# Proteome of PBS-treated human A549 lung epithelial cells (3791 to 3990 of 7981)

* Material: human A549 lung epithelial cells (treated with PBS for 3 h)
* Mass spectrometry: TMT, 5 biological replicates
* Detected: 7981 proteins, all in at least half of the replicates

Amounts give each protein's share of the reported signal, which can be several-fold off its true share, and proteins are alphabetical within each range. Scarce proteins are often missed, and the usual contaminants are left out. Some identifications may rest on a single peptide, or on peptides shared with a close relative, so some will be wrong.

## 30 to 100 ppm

| gene name | accession | description |
| --- | --- | --- |
| A0A075B746 | 0.908801137097816 |  |
| A0PJ43 | 0.371171945701357 |  |
| A2A332 | 0.511342523224453 |  |
| A8K760 | 0.557608440797186 |  |
| A8K792 | 0.843573298083278 |  |
| A8K9A6 | 0.74282581350834 |  |
| A8K9X8 | 0.440501943710154 |  |
| A8MYF9 | 0.518431536508885 |  |
| AAMDC | Q9H7C9 | Mth938 domain-containing protein |
| ACADS | P16219 | Short-chain specific acyl-CoA dehydrogenase, mitochondrial |
| ACSF3 | Q4G176 | Malonate--CoA ligase ACSF3, mitochondrial |
| ACTR10 | Q9NZ32 | Actin-related protein 10 |
| ACY1 | Q03154 | Aminoacylase-1 |
| ADGRG1 | Q9Y653 | Adhesion G-protein coupled receptor G1 |
| AGPAT5 | Q9NUQ2 | 1-acyl-sn-glycerol-3-phosphate acyltransferase epsilon |
| AIDA | Q96BJ3 | Axin interactor, dorsalization-associated protein |
| ANKZF1 | Q9H8Y5 | tRNA endonuclease ANKZF1 |
| APOBEC3B | Q9UH17 | DNA dC->dU-editing enzyme APOBEC-3B |
| APTX | Q7Z2E3 | Aprataxin |
| ARF5 | P84085 | ADP-ribosylation factor 5 |
| ARHGAP18 | Q8N392 | Rho GTPase-activating protein 18 |
| ARHGAP26 | Q9UNA1 | Rho GTPase-activating protein 26 |
| ARHGEF12 | Q9NZN5 | Rho guanine nucleotide exchange factor 12 |
| ARPIN | Q7Z6K5 | Arpin |
| ATP5ME | P56385 | ATP synthase F(0) complex subunit e, mitochondrial |
| ATP5MJ | P56378 | ATP synthase F(0) complex subunit j, mitochondrial |
| ATP6V0A1 | Q93050 | V-type proton ATPase 116 kDa subunit a 1 |
| ATXN3 | P54252 | Ataxin-3 |
| B1AK98 | 0.821133875049953 |  |
| B2R575 | 0.714958465571961 |  |
| B2R581 | 0.659920652785594 |  |
| B3KN84 | 0.652010728402033 |  |
| B3KVB8 | 0.876003136844857 |  |
| B4DFQ7 | 0.844929298268799 |  |
| B4DX75 | 0.913099677627337 |  |
| BCAP29 | Q9UHQ4 | B-cell receptor-associated protein 29 |
| BCL2L1 | Q07817 | Bcl-2-like protein 1 |
| BCS1L | Q9Y276 | Mitochondrial chaperone BCS1 |
| BLOC1S2 | Q6QNY1 | Biogenesis of lysosome-related organelles complex 1 subunit 2 |
| BNIP1 | Q12981 | Vesicle transport protein SEC20 |
| BSDC1 | Q9NW68 | BSD domain-containing protein 1 |
| C1orf198 | Q9H425 | Uncharacterized protein C1orf198 |
| CADM1 | Q9BY67 | Cell adhesion molecule 1 |
| CAMSAP1 | Q5T5Y3 | Calmodulin-regulated spectrin-associated protein 1 |
| CARS2 | Q9HA77 | Probable cysteine--tRNA ligase, mitochondrial |
| CBLL1 | Q75N03 | E3 ubiquitin-protein ligase Hakai |
| CCDC102A | Q96A19 | Coiled-coil domain-containing protein 102A |
| CCNK | O75909 | Cyclin-K |
| CD276 | Q5ZPR3 | CD276 antigen |
| CDK13 | Q14004 | Cyclin-dependent kinase 13 |
| CDK4 | P11802 | Cyclin-dependent kinase 4 |
| CDK5RAP2 | Q96SN8 | CDK5 regulatory subunit-associated protein 2 |
| CDK7 | P50613 | Cyclin-dependent kinase 7 |
| CDK9 | P50750 | Cyclin-dependent kinase 9 |
| CHAC2 | Q8WUX2 | Glutathione-specific gamma-glutamylcyclotransferase 2 |
| CHML | P26374 | Rab proteins geranylgeranyltransferase component A 2 |
| CLPTM1L | Q96KA5 | Lipid scramblase CLPTM1L |
| COASY | Q13057 | Bifunctional coenzyme A synthase |
| COG1 | Q8WTW3 | Conserved oligomeric Golgi complex subunit 1 |
| COPG2 | Q9UBF2 | Coatomer subunit gamma-2 |
| COX19 | Q49B96 | Cytochrome c oxidase assembly protein COX19 |
| COX8A | P10176 | Cytochrome c oxidase subunit 8A, mitochondrial |
| CYB5B | O43169 | Cytochrome b5 type B |
| DDX52 | Q9Y2R4 | Probable ATP-dependent RNA helicase DDX52 |
| DECR2 | Q9NUI1 | Peroxisomal 2,4-dienoyl-CoA reductase [(3E)-enoyl-CoA-producing] |
| DHX57 | Q6P158 | Putative ATP-dependent RNA helicase DHX57 |
| DNAAF2 | Q9NVR5 | Protein kintoun |
| DNPEP | Q9ULA0 | Aspartyl aminopeptidase |
| DPCD | Q9BVM2 | Protein DPCD |
| DR1 | Q01658 | Protein Dr1 |
| ECD | O95905 | Protein ecdysoneless homolog |
| EIF4E2 | O60573 | Eukaryotic translation initiation factor 4E type 2 |
| EIPR1 | Q53HC9 | EARP and GARP complex-interacting protein 1 |
| ELP4 | Q96EB1 | Elongator complex protein 4 |
| EML1 | O00423 | Echinoderm microtubule-associated protein-like 1 |
| EPDR1 | Q9UM22 | Mammalian ependymin-related protein 1 |
| EPN2 | O95208 | Epsin-2 |
| EXOC6 | Q8TAG9 | Exocyst complex component 6 |
| FAM111B | Q6SJ93 | Serine protease FAM111B |
| FAM177A1 | Q8N128 | Protein FAM177A1 |
| FKBP11 | Q9NYL4 | Peptidyl-prolyl cis-trans isomerase FKBP11 |
| FOCAD | Q5VW36 | Focadhesin |
| FRA10AC1 | Q70Z53 | Protein FRA10AC1 |
| FTSJ1 | Q9UET6 | tRNA (cytidine(32)/guanosine(34)-2'-O)-methyltransferase |
| GALM | Q96C23 | Galactose mutarotase |
| GAMT | Q14353 | Guanidinoacetate N-methyltransferase |
| GIT2 | Q14161 | ARF GTPase-activating protein GIT2 |
| GMEB1 | Q9Y692 | Glucocorticoid modulatory element-binding protein 1 |
| GNPDA2 | Q8TDQ7 | Glucosamine-6-phosphate deaminase 2 |
| GORAB | Q5T7V8 | RAB6-interacting golgin |
| GUK1 | Q16774 | Guanylate kinase |
| HACD3 | Q9P035 | Very-long-chain (3R)-3-hydroxyacyl-CoA dehydratase 3 |
| HNF1A | P20823 | Hepatocyte nuclear factor 1-alpha |
| hsa:27237 | 0.79739020452099 |  |
| hsa:84790 | 0.618810394060537 |  |
| HSPA12A | O43301 | Heat shock 70 kDa protein 12A |
| IBA57 | Q5T440 | Iron-sulfur cluster assembly factor IBA57, mitochondrial |
| IKBKB | O14920 | Inhibitor of nuclear factor kappa-B kinase subunit beta |
| INTS5 | Q6P9B9 | Integrator complex subunit 5 |
| IQGAP3 | Q86VI3 | Ras GTPase-activating-like protein IQGAP3 |
| ITPK1 | Q13572 | Inositol-tetrakisphosphate 1-kinase |
| JMJD1C | Q15652 | Probable JmjC domain-containing histone demethylation protein 2C |
| KGD4 | P82909 | Alpha-ketoglutarate dehydrogenase component 4 |
| KIF16B | Q96L93 | Kinesin-like protein KIF16B |
| KRAS | P01116 | GTPase KRas |
| LAMTOR1 | Q6IAA8 | Ragulator complex protein LAMTOR1 |
| LCMT1 | Q9UIC8 | Leucine carboxyl methyltransferase 1 |
| LRCH3 | Q96II8 | DISP complex protein LRCH3 |
| LRP1 | Q07954 | Prolow-density lipoprotein receptor-related protein 1 |
| LYRM7 | Q5U5X0 | Complex III assembly factor LYRM7 |
| MAGT1 | Q9H0U3 | Dolichyl-diphosphooligosaccharide--protein glycosyltransferase subunit MAGT1 |
| MALSU1 | Q96EH3 | Mitochondrial assembly of ribosomal large subunit protein 1 |
| MAP4K5 | Q9Y4K4 | Mitogen-activated protein kinase kinase kinase kinase 5 |
| MCCC1 | Q96RQ3 | Methylcrotonoyl-CoA carboxylase subunit alpha, mitochondrial |
| MED14 | O60244 | Mediator of RNA polymerase II transcription subunit 14 |
| MGLL | Q99685 | Monoglyceride lipase |
| Mgu | P10746 | Uroporphyrinogen-III synthase |
| MICU1 | Q9BPX6 | Calcium uptake protein 1, mitochondrial |
| MID1 | O15344 | E3 ubiquitin-protein ligase Midline-1 |
| MIS18A | Q9NYP9 | Protein Mis18-alpha |
| MLLT1 | Q03111 | Protein ENL |
| MORF4L1 | Q9UBU8 | Mortality factor 4-like protein 1 |
| MRPL54 | Q6P161 | Large ribosomal subunit protein mL54 |
| MT-CO2 | P00403 | Cytochrome c oxidase subunit 2 |
| MTCH2 | Q9Y6C9 | Mitochondrial carrier homolog 2 |
| MVK | Q03426 | Mevalonate kinase |
| NCAPD3 | P42695 | Condensin-2 complex subunit D3 |
| NDUFAF3 | Q9BU61 | NADH dehydrogenase [ubiquinone] 1 alpha subcomplex assembly factor 3 |
| NEDD4L | Q96PU5 | E3 ubiquitin-protein ligase NEDD4-like |
| NF2 | P35240 | Merlin |
| NFATC2IP | Q8NCF5 | NFATC2-interacting protein |
| NFXL1 | Q6ZNB6 | NF-X1-type zinc finger protein NFXL1 |
| NFYB | P25208 | Nuclear transcription factor Y subunit beta |
| NIT1 | Q86X76 | Deaminated glutathione amidase |
| NME4 | O00746 | Nucleoside diphosphate kinase, mitochondrial |
| NSUN6 | Q8TEA1 | tRNA (cytosine(72)-C(5))-methyltransferase NSUN6 |
| OSBPL11 | Q9BXB4 | Oxysterol-binding protein-related protein 11 |
| PAAF1 | Q9BRP4 | Proteasomal ATPase-associated factor 1 |
| PDE3A | Q14432 | cGMP-inhibited 3',5'-cyclic phosphodiesterase 3A |
| PEF1 | Q9UBV8 | Peflin |
| PHF8 | Q9UPP1 | Histone lysine demethylase PHF8 |
| PHRF1 | Q9P1Y6 | PHD and RING finger domain-containing protein 1 |
| PIGT | Q969N2 | GPI-anchor transamidase component PIGT |
| POLR2C | P19387 | DNA-directed RNA polymerase II subunit RPB3 |
| POLR2H | P52434 | DNA-directed RNA polymerases I, II, and III subunit RPABC3 |
| PPP2R5A | Q15172 | Serine/threonine-protein phosphatase 2A 56 kDa regulatory subunit alpha isoform |
| PRAG1 | Q86YV5 | Inactive tyrosine-protein kinase PRAG1 |
| PRCP | P42785 | Lysosomal Pro-X carboxypeptidase |
| PRPF39 | Q86UA1 | Pre-mRNA-processing factor 39 |
| PTGS2 | P35354 | Prostaglandin G/H synthase 2 |
| RAB31 | Q13636 | Ras-related protein Rab-31 |
| RAP2C | Q9Y3L5 | Ras-related protein Rap-2c |
| RBBP8 | Q99708 | DNA endonuclease RBBP8 |
| RBMX2 | Q9Y388 | RNA-binding motif protein, X-linked 2 |
| RCL1 | Q9Y2P8 | RNA 3'-terminal phosphate cyclase-like protein |
| RERE | Q9P2R6 | Arginine-glutamic acid dipeptide repeats protein |
| RHEB | Q15382 | GTP-binding protein Rheb |
| RNF169 | Q8NCN4 | E3 ubiquitin-protein ligase RNF169 |
| RUFY2 | Q8WXA3 | RUN and FYVE domain-containing protein 2 |
| RWDD1 | Q9H446 | RWD domain-containing protein 1 |
| SAP30 | O75446 | Histone deacetylase complex subunit SAP30 |
| SCRN3 | Q0VDG4 | Secernin-3 |
| SDSL | Q96GA7 | Serine dehydratase-like |
| SEC11A | P67812 | Signal peptidase complex catalytic subunit SEC11A |
| SFXN3 | Q9BWM7 | Sideroflexin-3 |
| SGF29 | Q96ES7 | SAGA-associated factor 29 |
| SH3BGRL3 | Q9H299 | SH3 domain-binding glutamic acid-rich-like protein 3 |
| SH3D19 | Q5HYK7 | SH3 domain-containing protein 19 |
| SIRT6 | Q8N6T7 | NAD-dependent protein deacylase sirtuin-6 |
| SMIM12 | Q96EX1 | Small integral membrane protein 12 |
| SNRPB2 | P08579 | U2 small nuclear ribonucleoprotein B'' |
| SPC25 | Q9HBM1 | Kinetochore protein Spc25 |
| SPCS2 | Q15005 | Signal peptidase complex subunit 2 |
| STAT6 | P42226 | Signal transducer and activator of transcription 6 |
| STK38 | Q15208 | Serine/threonine-protein kinase 38 |
| SUZ12 | Q15022 | Polycomb protein SUZ12 |
| TADA3 | O75528 | Transcriptional adapter 3 |
| TBC1D13 | Q9NVG8 | TBC1 domain family member 13 |
| TDRD7 | Q8NHU6 | Tudor domain-containing protein 7 |
| TFPI2 | P48307 | Tissue factor pathway inhibitor 2 |
| TMEM109 | Q9BVC6 | Voltage-gated monoatomic cation channel TMEM109 |
| TMX2 | Q9Y320 | Thioredoxin-related transmembrane protein 2 |
| TOMM5 | Q8N4H5 | Mitochondrial import receptor subunit TOM5 homolog |
| TOPBP1 | Q92547 | DNA topoisomerase 2-binding protein 1 |
| TRMT1 | Q9NXH9 | tRNA (guanine(26)-N(2))-dimethyltransferase |
| TTC5 | Q8N0Z6 | Tetratricopeptide repeat protein 5 |
| TXNL4A | P83876 | Thioredoxin-like protein 4A |
| UBAC1 | Q9BSL1 | Ubiquitin-associated domain-containing protein 1 |
| UBL5 | Q9BZL1 | Ubiquitin-like protein 5 |
| UBL7 | Q96S82 | Ubiquitin-like protein 7 |
| UNC119 | Q13432 | Protein unc-119 homolog A |
| UNC13D | Q70J99 | Protein unc-13 homolog D |
| UQCRH | P07919 | Cytochrome b-c1 complex subunit 6, mitochondrial |
| USP16 | Q9Y5T5 | Ubiquitin carboxyl-terminal hydrolase 16 |
| VPS33A | Q96AX1 | Vacuolar protein sorting-associated protein 33A |
| VPS33B | Q9H267 | Vacuolar protein sorting-associated protein 33B |
| VPS53 | Q5VIR6 | Vacuolar protein sorting-associated protein 53 homolog |
| YEATS4 | O95619 | YEATS domain-containing protein 4 |
| ZNF143 | P52747 | Zinc finger protein 143 |
| ZNFX1 | Q9P2E3 | NFX1-type zinc finger-containing protein 1 |